Title: lgt (Phosphatidylglycerol--prolipoprotein diacylglyceryl transferase) in Bacillus subtilis

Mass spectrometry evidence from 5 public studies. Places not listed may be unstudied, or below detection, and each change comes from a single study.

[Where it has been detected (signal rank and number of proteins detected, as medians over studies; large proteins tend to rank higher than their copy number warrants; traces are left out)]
- cultured cells  no. 990 of 1700 (4 studies, 740 to 1100)
- spores  no. 1200 of 1800 (1 study)

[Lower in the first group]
- Bacillus subtilis PY79 cells with stop codons in rsbRA and rsbS and deletion of other stressosome components | 3% ethanol (60 min) vs untreated, in rsbRA/rsbS stop-codon strain | 1.6-fold (n=3)